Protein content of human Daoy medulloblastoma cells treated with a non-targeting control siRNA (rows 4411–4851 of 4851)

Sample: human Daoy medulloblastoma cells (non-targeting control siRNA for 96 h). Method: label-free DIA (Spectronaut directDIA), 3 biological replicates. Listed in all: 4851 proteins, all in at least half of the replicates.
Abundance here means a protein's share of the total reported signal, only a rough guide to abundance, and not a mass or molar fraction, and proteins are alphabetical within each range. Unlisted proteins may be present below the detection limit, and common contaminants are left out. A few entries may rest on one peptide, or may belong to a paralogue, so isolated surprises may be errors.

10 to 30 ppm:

| Gene | Name |
| --- | --- |
| CLN3 | Battenin |
| FIBP | Acidic fibroblast growth factor intracellular-binding protein |
| GLUL | Glutamine synthetase |
| KIF13A | Kinesin-like protein KIF13A |
| LRP1 | Prolow-density lipoprotein receptor-related protein 1 |
| TARBP1 | tRNA (guanosine(18)-2'-O)-methyltransferase TARBP1 |
| ZNF618 | Zinc finger protein 618 |

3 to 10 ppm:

| Gene name | Description |
| --- | --- |
| ABAT | 4-aminobutyrate aminotransferase, mitochondrial |
| ABCB1 | ATP-dependent translocase ABCB1 |
| ABHD17B | Alpha/beta hydrolase domain-containing protein 17B |
| ABLIM3 | Actin-binding LIM protein 3 |
| ACSS3 | Acyl-CoA synthetase short-chain family member 3, mitochondrial |
| ACTR8 | Actin-related protein 8 |
| AFG2A | ATPase family gene 2 protein homolog A |
| AGAP3 | Arf-GAP with GTPase, ANK repeat and PH domain-containing protein 3 |
| AGRN | Agrin |
| AKAP11 | A-kinase anchor protein 11 |
| AKAP9 | A-kinase anchor protein 9 |
| ALKBH1 | Nucleic acid dioxygenase ALKBH1 |
| ANAPC2 | Anaphase-promoting complex subunit 2 |
| ANGPTL2 | Angiopoietin-related protein 2 |
| ANKRD52 | Serine/threonine-protein phosphatase 6 regulatory ankyrin repeat subunit C |
| ANKRD54 | Ankyrin repeat domain-containing protein 54 |
| AP4E1 | AP-4 complex subunit epsilon-1 |
| AP5Z1 | AP-5 complex subunit zeta-1 |
| AREL1 | Apoptosis-resistant E3 ubiquitin protein ligase 1 |
| ARFRP1 | ADP-ribosylation factor-related protein 1 |
| ARHGEF6 | Rho guanine nucleotide exchange factor 6 |
| ATAT1 | Alpha-tubulin N-acetyltransferase 1 |
| ATG101 | Autophagy-related protein 101 |
| ATP13A2 | Polyamine-transporting ATPase 13A2 |
| ATP13A3 | Polyamine-transporting ATPase 13A3 |
| ATRX | Transcriptional regulator ATRX |
| ATXN1 | Ataxin-1 |
| B3GALT6 | Beta-1,3-galactosyltransferase 6 |
| B3GLCT | Beta-1,3-glucosyltransferase |
| BAG4 | BAG family molecular chaperone regulator 4 |
| BCAP29 | B-cell receptor-associated protein 29 |
| BIRC2 | Baculoviral IAP repeat-containing protein 2 |
| BIRC5 | Baculoviral IAP repeat-containing protein 5 |
| BMI1 | Polycomb complex protein BMI-1 |
| BUB1 | Mitotic checkpoint serine/threonine-protein kinase BUB1 |
| C2CD2 | C2 domain-containing protein 2 |
| CAMK2D | Calcium/calmodulin-dependent protein kinase type II subunit delta |
| CAMKK1 | Calcium/calmodulin-dependent protein kinase kinase 1 |
| CAMSAP1 | Calmodulin-regulated spectrin-associated protein 1 |
| CCNA2 | Cyclin-A2 |
| CCNT1 | Cyclin-T1 |
| CCNY | Cyclin-Y |
| CD58 | Lymphocyte function-associated antigen 3 |
| CDAN1 | Codanin-1 |
| CDC45 | Cell division control protein 45 homolog |
| CDK5RAP1 | Mitochondrial tRNA methylthiotransferase CDK5RAP1 |
| CDK5RAP2 | CDK5 regulatory subunit-associated protein 2 |
| CDKN2AIP | CDKN2A-interacting protein |
| CEP43 | Centrosomal protein 43 |
| CEP55 | Centrosomal protein of 55 kDa |
| CEP78 | Centrosomal protein of 78 kDa |
| CEP85 | Centrosomal protein of 85 kDa |
| CETN2 | Centrin-2 |
| CHD3 | Chromodomain-helicase-DNA-binding protein 3 |
| CHMP2B | Charged multivesicular body protein 2b |
| CIC | Protein capicua homolog |
| CLMN | Calmin |
| CLP1 | Polyribonucleotide 5'-hydroxyl-kinase Clp1 |
| CORO1A | Coronin-1A |
| CRADD | Death domain-containing protein CRADD |
| CRAT | Carnitine O-acetyltransferase |
| CRELD1 | Protein disulfide isomerase CRELD1 |
| CTDP1 | RNA polymerase II subunit A C-terminal domain phosphatase |
| CTNND2 | Catenin delta-2 |
| CUSTOS | Protein CUSTOS |
| CXADR | Coxsackievirus and adenovirus receptor |
| CXXC1 | CXXC-type zinc finger protein 1 |
| CYP20A1 | Cytochrome P450 20A1 |
| CYP2S1 | Cytochrome P450 2S1 |
| DAG1 | Dystroglycan 1 |
| DAGLB | Diacylglycerol lipase-beta |
| DAPK1 | Death-associated protein kinase 1 |
| DCAF11 | DDB1- and CUL4-associated factor 11 |
| DCAF8 | DDB1- and CUL4-associated factor 8 |
| DCAKD | Dephospho-CoA kinase domain-containing protein |
| DCLK2 | Serine/threonine-protein kinase DCLK2 |
| DDX10 | Probable ATP-dependent RNA helicase DDX10 |
| DHDDS | Dehydrodolichyl diphosphate synthase complex subunit DHDDS |
| DHX32 | Putative pre-mRNA-splicing factor ATP-dependent RNA helicase DHX32 |
| DHX40 | Probable ATP-dependent RNA helicase DHX40 |
| DHX8 | ATP-dependent RNA helicase DHX8 |
| DIAPH2 | Protein diaphanous homolog 2 |
| DIAPH3 | Protein diaphanous homolog 3 |
| DMD | Dystrophin |
| DNAAF10 | Dynein axonemal assembly factor 10 |
| DNAAF2 | Protein kintoun |
| DNAJB2 | DnaJ homolog subfamily B member 2 |
| DNASE2 | Deoxyribonuclease-2-alpha |
| DNTTIP1 | Deoxynucleotidyltransferase terminal-interacting protein 1 |
| DOCK1 | Dedicator of cytokinesis protein 1 |
| DOCK9 | Dedicator of cytokinesis protein 9 |
| DPP7 | Dipeptidyl peptidase 2 |
| DPYSL4 | Dihydropyrimidinase-related protein 4 |
| DROSHA | Ribonuclease 3 |
| DYM | Dymeclin |
| DYNC2H1 | Cytoplasmic dynein 2 heavy chain 1 |
| DYNLT3 | Dynein light chain Tctex-type 3 |
| EAPP | E2F-associated phosphoprotein |
| ECM1 | Extracellular matrix protein 1 |
| EDRF1 | Erythroid differentiation-related factor 1 |
| EFR3A | Protein EFR3 homolog A |
| EHBP1 | EH domain-binding protein 1 |
| EHBP1L1 | EH domain-binding protein 1-like protein 1 |
| EHMT1 | Histone-lysine N-methyltransferase EHMT1 |
| EIF2AK4 | eIF-2-alpha kinase GCN2 |
| EIF4ENIF1 | Eukaryotic translation initiation factor 4E transporter |
| EMB | Embigin |
| EMC8 | ER membrane protein complex subunit 8 |
| ENDOG | Endonuclease G, mitochondrial |
| EP300 | Histone acetyltransferase p300 |
| EP400 | E1A-binding protein p400 |
| EPG5 | Ectopic P granules protein 5 homolog |
| EPM2AIP1 | EPM2A-interacting protein 1 |
| EPN2 | Epsin-2 |
| ERCC1 | DNA excision repair protein ERCC-1 |
| ERCC3 | General transcription and DNA repair factor IIH helicase/translocase subunit XPB |
| ETS1 | Protein C-ets-1 |
| EXOC6 | Exocyst complex component 6 |
| EXOC6B | Exocyst complex component 6B |
| EXTL2 | Exostosin-like 2 |
| EYA3 | Protein phosphatase EYA3 |
| FADS1 | Acyl-CoA (8-3)-desaturase |
| FAM118A | Protein FAM118A |
| FARP1 | FERM, ARHGEF and pleckstrin domain-containing protein 1 |
| FASTKD5 | FAST kinase domain-containing protein 5, mitochondrial |
| FBXO21 | F-box only protein 21 |
| FBXW11 | F-box/WD repeat-containing protein 11 |
| FIGNL1 | Fidgetin-like protein 1 |
| FIRRM | FIGNL1-interacting regulator of recombination and mitosis |
| FITM2 | Acyl-coenzyme A diphosphatase FITM2 |
| FOXP4 | Forkhead box protein P4 |
| FSD1 | Fibronectin type III and SPRY domain-containing protein 1 |
| FTH1 | Ferritin heavy chain |
| FUT11 | GDP-fucose protein O-fucosyltransferase 4 |
| FYN | Tyrosine-protein kinase Fyn |
| GGT7 | Glutathione hydrolase 7 |
| GJA1 | Gap junction alpha-1 protein |
| GNA12 | Guanine nucleotide-binding protein subunit alpha-12 |
| GOLGA1 | Golgin subfamily A member 1 |
| GOLM2 | Protein GOLM2 |
| GPAT3 | Glycerol-3-phosphate acyltransferase 3 |
| GPATCH8 | G patch domain-containing protein 8 |
| GPC6 | Glypican-6 |
| GPRC5C | G-protein coupled receptor family C group 5 member C |
| GRIPAP1 | GRIP1-associated protein 1 |
| GRK5 | G protein-coupled receptor kinase 5 |
| GTF2H1 | General transcription factor IIH subunit 1 |
| GTPBP3 | 5-taurinomethyluridine-[tRNA] synthase subunit GTPB3, mitochondrial |
| GUF1 | Translation factor GUF1, mitochondrial |
| HAUS6 | HAUS augmin-like complex subunit 6 |
| HAUS8 | HAUS augmin-like complex subunit 8 |
| HDAC6 | Protein deacetylase HDAC6 |
| HDHD3 | Haloacid dehalogenase-like hydrolase domain-containing protein 3 |
| HEATR5A | HEAT repeat-containing protein 5A |
| HEATR5B | HEAT repeat-containing protein 5B |
| HMGN1 | Non-histone chromosomal protein HMG-14 |
| HPS6 | BLOC-2 complex member HPS6 |
| HSF1 | Heat shock factor protein 1 |
| IFIT2 | Interferon-induced protein with tetratricopeptide repeats 2 |
| IFRD2 | Interferon-related developmental regulator 2 |
| IFT46 | Intraflagellar transport protein 46 homolog |
| IGFBP7 | Insulin-like growth factor-binding protein 7 |
| IGSF8 | Immunoglobulin superfamily member 8 |
| IL4I1 | L-amino-acid oxidase |
| INHBA | Inhibin beta A chain |
| INPP5B | Type II inositol 1,4,5-trisphosphate 5-phosphatase |
| INTS10 | Integrator complex subunit 10 |
| INTS4 | Integrator complex subunit 4 |
| INTS6 | Integrator complex subunit 6 |
| INTS7 | Integrator complex subunit 7 |
| IPO13 | Importin-13 |
| ITGA1 | Integrin alpha-1 |
| ITGB3 | Integrin beta-3 |
| ITPK1 | Inositol-tetrakisphosphate 1-kinase |
| ITPR2 | Inositol 1,4,5-trisphosphate-gated calcium channel ITPR2 |
| KATNB1 | Katanin p80 WD40 repeat-containing subunit B1 |
| KBTBD2 | Kelch repeat and BTB domain-containing protein 2 |
| KCTD12 | BTB/POZ domain-containing protein KCTD12 |
| KHDC4 | KH homology domain-containing protein 4 |
| KIF1B | Kinesin-like protein KIF1B |
| KIF22 | Kinesin-like protein KIF22 |
| KIF3B | Kinesin-like protein KIF3B |
| KLHDC10 | Kelch domain-containing protein 10 |
| KLHDC3 | Kelch domain-containing protein 3 |
| KMT2A | Histone-lysine N-methyltransferase 2A |
| KYAT1 | Kynurenine--oxoglutarate transaminase 1 |
| LAMA4 | Laminin subunit alpha-4 |
| LARS2 | Leucine--tRNA ligase, mitochondrial |
| LDB1 | LIM domain-binding protein 1 |
| LIPG | Endothelial lipase |
| LOXL2 | Lysyl oxidase homolog 2 |
| LPCAT3 | Lysophospholipid acyltransferase 5 |
| LRCH3 | DISP complex protein LRCH3 |
| LRRC1 | Leucine-rich repeat-containing protein 1 |
| LTBP1 | Latent-transforming growth factor beta-binding protein 1 |
| LTBP3 | Latent-transforming growth factor beta-binding protein 3 |
| MACC1 | Metastasis-associated in colon cancer protein 1 |
| MALT1 | Mucosa-associated lymphoid tissue lymphoma translocation protein 1 |
| MAN1A1 | Mannosyl-oligosaccharide 1,2-alpha-mannosidase IA |
| MANBA | Beta-mannosidase |
| MAU2 | MAU2 chromatid cohesion factor homolog |
| MCM3AP | Germinal-center associated nuclear protein |
| ME3 | NADP-dependent malic enzyme, mitochondrial |
| MED11 | Mediator of RNA polymerase II transcription subunit 11 |
| MED12 | Mediator of RNA polymerase II transcription subunit 12 |
| MED8 | Mediator of RNA polymerase II transcription subunit 8 |
| MIGA1 | Mitoguardin 1 |
| MLH1 | DNA mismatch repair protein Mlh1 |
| MLST8 | Target of rapamycin complex subunit LST8 |
| MRM3 | rRNA methyltransferase 3, mitochondrial |
| MRPL30 | Large ribosomal subunit protein uL30m |
| MRPL32 | Large ribosomal subunit protein bL32m |
| MRPL52 | Large ribosomal subunit protein mL52 |
| MTCL2 | Microtubule cross-linking factor 2 |
| MTG1 | Mitochondrial ribosome-associated GTPase 1 |
| MTMR14 | Phosphatidylinositol-3,5-bisphosphate 3-phosphatase MTMR14 |
| MTMR9 | Myotubularin-related protein 9 |
| MTPAP | Poly(A) RNA polymerase, mitochondrial |
| MYH14 | Myosin-14 |
| MYO18A | Unconventional myosin-XVIIIa |
| MYO19 | Unconventional myosin-XIX |
| NADSYN1 | Glutamine-dependent NAD(+) synthetase |
| NAGA | Alpha-N-acetylgalactosaminidase |
| NDOR1 | NADPH-dependent diflavin oxidoreductase 1 |
| NDUFAF1 | Complex I intermediate-associated protein 30, mitochondrial |
| NEPRO | Nucleolus and neural progenitor protein |
| NHEJ1 | Non-homologous end-joining factor 1 |
| NHERF2 | Na(+)/H(+) exchange regulatory cofactor NHE-RF2 |
| NOA1 | Nitric oxide-associated protein 1 |
| NOL3 | Nucleolar protein 3 |
| NOP10 | H/ACA ribonucleoprotein complex subunit 3 |
| NSMAF | Protein FAN |
| NT5DC3 | 5'-nucleotidase domain-containing protein 3 |
| NUCKS1 | Nuclear ubiquitous casein and cyclin-dependent kinase substrate 1 |
| NUDT15 | Nucleotide triphosphate diphosphatase NUDT15 |
| NUMBL | Numb-like protein |
| OARD1 | ADP-ribose glycohydrolase OARD1 |
| OBSL1 | Obscurin-like protein 1 |
| OCRL | Inositol polyphosphate 5-phosphatase OCRL |
| ORMDL3 | ORM1-like protein 3 |
| PALMD | Palmdelphin |
| PARP9 | Protein mono-ADP-ribosyltransferase PARP9 |
| PCIF1 | mRNA (2'-O-methyladenosine-N(6)-)-methyltransferase |
| PDSS1 | All trans-polyprenyl-diphosphate synthase PDSS1 |
| PEX10 | Peroxisome biogenesis factor 10 |
| PEX26 | Peroxisome assembly protein 26 |
| PHACTR4 | Phosphatase and actin regulator 4 |
| PHLDB1 | Pleckstrin homology-like domain family B member 1 |
| PIEZO1 | Piezo-type mechanosensitive ion channel component 1 |
| PIK3CB | Phosphatidylinositol 4,5-bisphosphate 3-kinase catalytic subunit beta isoform |
| PIK3R2 | Phosphatidylinositol 3-kinase regulatory subunit beta |
| PIP4P2 | Type 2 phosphatidylinositol 4,5-bisphosphate 4-phosphatase |
| PKNOX1 | Homeobox protein PKNOX1 |
| PLD1 | Phospholipase D1 |
| PLEKHA5 | Pleckstrin homology domain-containing family A member 5 |
| PLEKHF1 | Pleckstrin homology domain-containing family F member 1 |
| PNPLA8 | Calcium-independent phospholipase A2-gamma |
| POLR3A | DNA-directed RNA polymerase III subunit RPC1 |
| POLR3B | DNA-directed RNA polymerase III subunit RPC2 |
| POLR3D | DNA-directed RNA polymerase III subunit RPC4 |
| POMGNT2 | Protein O-linked-mannose beta-1,4-N-acetylglucosaminyltransferase 2 |
| PPHLN1 | Periphilin-1 |
| PPP1R9B | Neurabin-2 |
| PPP3CA | Protein phosphatase 3 catalytic subunit alpha |
| PPP3R1 | Calcineurin subunit B type 1 |
| PPP4R3B | Serine/threonine-protein phosphatase 4 regulatory subunit 3B |
| PSIP1 | PC4 and SFRS1-interacting protein |
| PTGS2 | Prostaglandin G/H synthase 2 |
| PTPRA | Receptor-type tyrosine-protein phosphatase alpha |
| PWP2 | Periodic tryptophan protein 2 homolog |
| PYCR3 | Pyrroline-5-carboxylate reductase 3 |
| RAB9A | Ras-related protein Rab-9A |
| RAD51AP1 | RAD51-associated protein 1 |
| RAD51C | DNA repair protein RAD51 homolog 3 |
| RALGAPB | Ral GTPase-activating protein subunit beta |
| RASAL2 | Ras GTPase-activating protein nGAP |
| RBBP9 | Serine hydrolase RBBP9 |
| RBM7 | RNA-binding protein 7 |
| RELL1 | RELT-like protein 1 |
| REPS1 | RalBP1-associated Eps domain-containing protein 1 |
| REXO4 | RNA exonuclease 4 |
| RFPL4AL1 | Ret finger protein-like 4A-like protein 1 |
| RGS10 | Regulator of G-protein signaling 10 |
| RICTOR | Rapamycin-insensitive companion of mTOR |
| RILPL1 | RILP-like protein 1 |
| RIPK2 | Receptor-interacting serine/threonine-protein kinase 2 |
| RNF167 | E3 ubiquitin-protein ligase RNF167 |
| RNF25 | E3 ubiquitin-protein ligase RNF25 |
| RNF31 | E3 ubiquitin-protein ligase RNF31 |
| RNF5 | E3 ubiquitin-protein ligase RNF5 |
| ROCK1 | Rho-associated protein kinase 1 |
| RP2 | Protein XRP2 |
| RPAP2 | Putative RNA polymerase II subunit B1 CTD phosphatase RPAP2 |
| RRM2B | Ribonucleoside-diphosphate reductase subunit M2 B |
| RRP8 | Ribosomal RNA-processing protein 8 |
| RRP9 | U3 small nucleolar RNA-interacting protein 2 |
| RTN1 | Reticulon-1 |
| S100A8 | Protein S100-A8 |
| S100A9 | Protein S100-A9 |
| SAMD9 | Sterile alpha motif domain-containing protein 9 |
| SAMD9L | Sterile alpha motif domain-containing protein 9-like |
| SBF1 | Myotubularin-related protein 5 |
| SCAI | Protein SCAI |
| SEC61A2 | Protein transport protein Sec61 subunit alpha isoform 2 |
| SELENOS | Selenoprotein S |
| SENP6 | Sentrin-specific protease 6 |
| SETD1A | Histone-lysine N-methyltransferase SETD1A |
| SETDB1 | Histone-lysine N-methyltransferase SETDB1 |
| SETX | Probable helicase senataxin |
| SH3BP1 | SH3 domain-binding protein 1 |
| SH3GLB2 | Endophilin-B2 |
| SHKBP1 | SH3KBP1-binding protein 1 |
| SHOC2 | Leucine-rich repeat protein SHOC-2 |
| SKA3 | Spindle and kinetochore-associated protein 3 |
| SLC25A51 | Mitochondrial nicotinamide adenine dinucleotide transporter SLC25A51 |
| SLC7A5 | Large neutral amino acids transporter small subunit 1 |
| SLC7A6 | Y+L amino acid transporter 2 |
| SMAD5 | Mothers against decapentaplegic homolog 5 |
| SMG1 | Serine/threonine-protein kinase SMG1 |
| SMG6 | Telomerase-binding protein EST1A |
| SNX14 | Sorting nexin-14 |
| SPG11 | Spatacsin |
| STAG1 | Cohesin subunit SA-1 |
| STEEP1 | STING ER exit protein |
| STK11IP | Serine/threonine-protein kinase 11-interacting protein |
| STRA6 | Receptor for retinol uptake STRA6 |
| STX16 | Syntaxin-16 |
| STX17 | Syntaxin-17 |
| SULT1A1/SULT1A2 | Sulfotransferase 1A1 |
| SWAP70 | Switch-associated protein 70 |
| SYNE2 | Nesprin-2 |
| TAF15 | TATA-binding protein-associated factor 2N |
| TAF2 | Transcription initiation factor TFIID subunit 2 |
| TAF5 | Transcription initiation factor TFIID subunit 5 |
| TAF6 | Transcription initiation factor TFIID subunit 6 |
| TBC1D10B | TBC1 domain family member 10B |
| TBC1D24 | TBC1 domain family member 24 |
| TBC1D5 | TBC1 domain family member 5 |
| TBL3 | Transducin beta-like protein 3 |
| TCF3 | Transcription factor E2-alpha |
| TCTN3 | Tectonic-3 |
| TEAD1/TEAD3 | Transcriptional enhancer factor TEF-1 |
| TEPSIN | AP-4 complex accessory subunit Tepsin |
| THOC7 | THO complex subunit 7 |
| TIMM9 | Mitochondrial import inner membrane translocase subunit Tim9 |
| TJAP1 | Tight junction-associated protein 1 |
| TLK1 | Serine/threonine-protein kinase tousled-like 1 |
| TLK2 | Serine/threonine-protein kinase tousled-like 2 |
| TMEM209 | Transmembrane protein 209 |
| TMEM68 | DGAT1/2-independent enzyme synthesizing storage lipids |
| TMPPE | Transmembrane protein with metallophosphoesterase domain |
| TMSB4X | Thymosin beta-4 |
| TMUB1 | Transmembrane and ubiquitin-like domain-containing protein 1 |
| TOPBP1 | DNA topoisomerase 2-binding protein 1 |
| TOR3A | Torsin-3A |
| TRAPPC10 | Trafficking protein particle complex subunit 10 |
| TRAPPC11 | Trafficking protein particle complex subunit 11 |
| TRAPPC9 | Trafficking protein particle complex subunit 9 |
| TRIM4 | E3 ubiquitin-protein ligase TRIM4 |
| TRIT1 | tRNA dimethylallyltransferase |
| TRMT13 | tRNA:m(4)X modification enzyme TRM13 homolog |
| TSPAN6 | Tetraspanin-6 |
| TUBGCP2 | Gamma-tubulin complex component 2 |
| TYW3 | tRNA wybutosine-synthesizing protein 3 homolog |
| UBA7 | Ubiquitin-like modifier-activating enzyme 7 |
| UBAC1 | Ubiquitin-associated domain-containing protein 1 |
| UBE2F | NEDD8-conjugating enzyme UBE2F |
| UBE3D | E3 ubiquitin-protein ligase E3D |
| UBXN8 | UBX domain-containing protein 8 |
| ULK3 | Serine/threonine-protein kinase ULK3 |
| URB2 | Unhealthy ribosome biogenesis protein 2 homolog |
| USP13 | Ubiquitin carboxyl-terminal hydrolase 13 |
| USP34 | Ubiquitin carboxyl-terminal hydrolase 34 |
| UTP6 | U3 small nucleolar RNA-associated protein 6 homolog |
| VPS13A | Intermembrane lipid transfer protein VPS13A |
| VPS37A | Vacuolar protein sorting-associated protein 37A |
| VSNL1 | Visinin-like protein 1 |
| WAC | WW domain-containing adapter protein with coiled-coil |
| WARS2 | Tryptophan--tRNA ligase, mitochondrial |
| WDR59 | GATOR2 complex protein WDR59 |
| WDR62 | WD repeat-containing protein 62 |
| WDR7 | WD repeat-containing protein 7 |
| WDR89 | WD repeat-containing protein 89 |
| WRN | Bifunctional 3'-5' exonuclease/ATP-dependent helicase WRN |
| WWTR1 | WW domain-containing transcription regulator protein 1 |
| YTHDF1 | YTH domain-containing family protein 1 |
| ZC3H7A | Zinc finger CCCH domain-containing protein 7A |
| ZFP91 | E3 ubiquitin-protein ligase ZFP91 |
| ZFYVE1 | Zinc finger FYVE domain-containing protein 1 |
| ZNF326 | DBIRD complex subunit ZNF326 |
| ZNF330 | Zinc finger protein 330 |
| ZNF346 | Zinc finger protein 346 |
| ZNFX1 | NFX1-type zinc finger-containing protein 1 |
| ZWINT | Outer kinetochore KNL1 complex subunit ZWINT |

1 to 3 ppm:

| Symbol | Description |
| --- | --- |
| ACAD10 | Acyl-CoA dehydrogenase family member 10 |
| ACADSB | Short/branched chain specific acyl-CoA dehydrogenase, mitochondrial |
| APLP2 | Amyloid beta precursor like protein 2 |
| CD99 | CD99 antigen |
| COA1 | Cytochrome c oxidase assembly factor 1 homolog |
| COQ5 | 2-methoxy-6-polyprenyl-1,4-benzoquinol methylase, mitochondrial |
| DAB2IP | Disabled homolog 2-interacting protein |
| DEF6 | Differentially expressed in FDCP 6 homolog |
| DHRS3 | Short-chain dehydrogenase/reductase 3 |
| DNAJC5 | DnaJ homolog subfamily C member 5 |
| DOP1A | Protein DOP1A |
| FANCG | Fanconi anemia group G protein |
| GCFC2 | Intron Large complex component GCFC2 |
| IFT140 | Intraflagellar transport protein 140 homolog |
| INSR | Insulin receptor |
| IRAK1 | Interleukin-1 receptor-associated kinase 1 |
| MAZ | Myc-associated zinc finger protein |
| MEN1 | Menin |
| MYO10 | Unconventional myosin-X |
| NOP9 | Nucleolar protein 9 |
| NQO2 | Ribosyldihydronicotinamide dehydrogenase [quinone] |
| OFD1 | Centriole and centriolar satellite protein OFD1 |
| OGFOD2 | 2-oxoglutarate and iron-dependent oxygenase domain-containing protein 2 |
| PGAP4 | GPI-N-acetylgalactosamine transferase PGAP4 |
| PIGO | GPI ethanolamine phosphate transferase 3, catalytic subunit |
| PLAT | Tissue-type plasminogen activator |
| PPP1R12C | Protein phosphatase 1 regulatory subunit 12C |
| RALGAPA1 | Ral GTPase-activating protein subunit alpha-1 |
| RPL26L1 | Ribosomal protein uL24-like |
| SLC39A9 | Zinc transporter ZIP9 |
| TAF6L | TAF6-like RNA polymerase II p300/CBP-associated factor-associated factor 65 kDa subunit 6L |
| TIMP1 | Metalloproteinase inhibitor 1 |
| TMEM161A | Transmembrane protein 161A |
| TUBGCP4 | Gamma-tubulin complex component 4 |
| USP33 | Ubiquitin carboxyl-terminal hydrolase 33 |
| ZC3H13 | Zinc finger CCCH domain-containing protein 13 |
| ZYG11B | Protein zyg-11 homolog B |

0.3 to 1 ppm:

| Gene | Name |
| --- | --- |
| DDX60 | Probable ATP-dependent RNA helicase DDX60 |
| DOP1B | Protein DOP1B |
| GALNT4 | Polypeptide N-acetylgalactosaminyltransferase 4 |